C1orf27 – chromosome 1 open reading frame 27 in Sus scrofa

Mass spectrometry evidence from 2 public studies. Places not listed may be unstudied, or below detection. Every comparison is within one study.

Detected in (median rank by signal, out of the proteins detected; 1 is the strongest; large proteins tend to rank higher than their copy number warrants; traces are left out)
  granulosa cells [rank 2300 of 4300 (1 study)]
  left atrium [rank 3300 of 5200 (1 study)]
  left ventricle [rank 3300 of 5000 (1 study)]
  right atrium [rank 3400 of 5200 (1 study)]